# Saccharomyces cerevisiae ARB1, ABC transporter ATP-binding protein ARB1

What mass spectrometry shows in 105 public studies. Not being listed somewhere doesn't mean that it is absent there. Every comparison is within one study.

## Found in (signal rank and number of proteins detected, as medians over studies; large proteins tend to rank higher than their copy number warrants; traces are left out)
- cultured cells | rank 320 of 2900 (89 studies, middle half 240 to 460)
- meiotic cells | rank 410 of 2600 (1 study)
- colonies | rank 860 of 2500 (1 study)

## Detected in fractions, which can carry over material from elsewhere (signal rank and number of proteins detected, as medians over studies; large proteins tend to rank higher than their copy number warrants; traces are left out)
- cultured cells, crude membranes | rank 60 of 3500 (1 study)
- cultured cells, insoluble fraction | rank 120 of 3000 (2 studies, 120 to 130)
- cultured cells, 78,000 g pellet | rank 160 of 2800 (1 study)
- cultured cells, chromatin | rank 280 of 4300 (2 studies, 210 to 350)
- cultured cells, monosome fraction F1 | rank 140 of 1000 (1 study)
- cultured cells, 24,000 g pellet | rank 290 of 3400 (1 study)
- cultured cells, ribosomes | rank 240 of 1900 (1 study)
- cultured cells, soluble fraction | rank 270 of 2200 (4 studies, 230 to 370)
- cultured cells, polysome fraction F2 (disomes) | rank 180 of 920 (1 study)
- cultured cells, polysome fraction F4 | rank 170 of 810 (1 study)
- cultured cells, cytosol | rank 310 of 2600 (1 study)
- cultured cells, polysome fraction F3 | rank 180 of 840 (1 study)
- cultured cells, carbonate-washed membranes | rank 340 of 2900 (1 study)
- cultured cells, heavy polysome fraction F5 | rank 170 of 680 (1 study)
- cultured cells, size-exclusion fraction 6 (high molecular weight) | rank 170 of 580 (1 study)
- cultured cells, 12,000 g pellet | rank 440 of 3600 (1 study)
- cultured cells, nucleus | rank 430 of 3400 (2 studies, 300 to 570)
- cultured cells, mitochondria | rank 480 of 3500 (2 studies, 320 to 640)
- cultured cells, 1,000 g pellet | rank 570 of 3900 (1 study)
- cultured cells, 6,000 g pellet | rank 670 of 4000 (1 study)
- cultured cells, vacuolar membrane | rank 550 of 2600 (1 study)
- cultured cells, 3,000 g pellet | rank 700 of 3900 (1 study)
- cultured cells, vacuoles | rank 550 of 2100 (1 study)
- cultured cells, ER membranes, Rtn1 immunoisolation | rank 660 of 2300 (1 study)

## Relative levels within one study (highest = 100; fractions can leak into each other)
- fractions of cultured cells: crude membranes 100, whole 54, carbonate-washed membranes 35, ER membranes, Rtn1 immunoisolation 25
- fractions of cultured cells: 78,000 g pellet 100, cytosol 42, 24,000 g pellet 37, 1,000 g pellet 24, down to 6,000 g pellet 20

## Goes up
- sucrose gradient fractions of formaldehyde-crosslinked cytoplasmic extracts from Saccharomyces cerevisiae BY4741 cells; 0.45 mM H2O2 (15 min) vs untreated, monosome fraction: 2.3-fold (n=4)
- sucrose gradient fractions of formaldehyde-crosslinked cytoplasmic extracts from Saccharomyces cerevisiae BY4741 cells; 10 mM 3-AT (15 min) vs untreated, monosome fraction: 3.2-fold (n=4)
- Saccharomyces cerevisiae cells; 2 h recovery vs YPE growth, wild type: 1.6-fold (n=3)

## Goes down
- wild-type Saccharomyces cerevisiae cells grown in SCD medium; tunicamycin (4 h) vs untreated: 1.7-fold (n=4)
- soluble fraction of Saccharomyces cerevisiae cultures; 46 °C for 10 min vs 25 °C: 1.6-fold (n=3)
- soluble fraction of Saccharomyces cerevisiae cultures; 46 °C for 30 min vs 25 °C: 10-fold (n=3)
- Saccharomyces cerevisiae chemostat cultures at dilution rate 0.2 per hour; nitrogen limitation (C/N 30) vs carbon limitation: 1.4-fold (n=2)
- Saccharomyces cerevisiae chemostat cultures at dilution rate 0.2 per hour; nitrogen limitation (C/N 50) vs carbon limitation: 1.4-fold (n=2)
- Saccharomyces cerevisiae cells; Hsf1 depletion with Msn2/Msn4 deletion vs wild type, at 37 °C for 60 min: 1.7-fold (n=3)
- Saccharomyces cerevisiae cells; Hsf1 depletion with Msn2/Msn4 deletion vs wild type, at 42 °C for 60 min: 1.6-fold (n=3)
- Saccharomyces cerevisiae cells; ethanol vs glucose as carbon source, wild type: 2.1-fold (n=4)

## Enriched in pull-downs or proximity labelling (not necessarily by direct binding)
- Xrn1-TAP affinity purifications from Saccharomyces cerevisiae (BY4741 background) vs total cell extracts of Saccharomyces cerevisiae Xrn1-TAP strain (BY4741 background); Xrn1-TAP eluate vs total cell extract, post-diauxic shift: 4-fold (n=3)

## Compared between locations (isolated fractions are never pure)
- high-speed sedimentation fractions of cross-linked lysate of Saccharomyces cerevisiae cells expressing Myc-tagged Tpk3; pellet vs supernatant fraction, unstressed: 2.3-fold lower (n=3)
- Saccharomyces cerevisiae cells expressing Elo3 bait grown in SCD complete medium; Elo3-isolated ER membranes vs whole cell lysate: 2.2-fold lower (n=3)
- Saccharomyces cerevisiae cells expressing Rtn1 bait grown in SCD complete medium; Rtn1-isolated ER membranes vs whole cell lysate: 2.3-fold lower (n=3)

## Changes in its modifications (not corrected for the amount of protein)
- S316 phosphorylation (P40024): Saccharomyces cerevisiae cells grown in SD medium; 8 days of starvation vs exponential growth, both untreated: quantified only in day 8 untreated (n=3)
- S43 phosphorylation (P40024): Saccharomyces cerevisiae cells grown in SD medium; 8 days of starvation vs exponential growth, both untreated: 1.9-fold lower (n=3)
- S43 phosphorylation (P40024): Saccharomyces cerevisiae cells grown in SD medium; heat shock vs exponential growth, both untreated: 4.1-fold higher (n=3)
- S43 phosphorylation (P40024): Saccharomyces cerevisiae BY4741 cells; starvation vs exponential growth: 2-fold lower (n=2)
- S449 phosphorylation (P40024): Saccharomyces cerevisiae wild-type cells grown in synthetic dextrose complete medium; nitrogen starvation vs exponential growth, wild type: 1.6-fold higher (n=6)
- S467 phosphorylation (P40024): Saccharomyces cerevisiae cells grown in SD medium; 8 days of starvation vs exponential growth, both untreated: quantified only in day 8 untreated (n=3)
- T28 phosphorylation (P40024): Saccharomyces cerevisiae wild-type cells grown in synthetic dextrose complete medium; nitrogen starvation vs exponential growth, wild type: 1.7-fold higher (n=6)
- T345 phosphorylation (P40024): Saccharomyces cerevisiae cells grown in synthetic dextrose complete medium; rapamycin for 1 h vs untreated, in npr1 deletion cells: 2.8-fold lower (n=3)
- T345 phosphorylation (P40024): Saccharomyces cerevisiae wild-type cells grown in synthetic dextrose complete medium; nitrogen starvation vs exponential growth, wild type: 7.3-fold lower (n=6)
- Y346 phosphorylation (P40024): Saccharomyces cerevisiae wild-type cells grown in synthetic dextrose complete medium; nitrogen starvation vs exponential growth, wild type: 3-fold higher (n=6)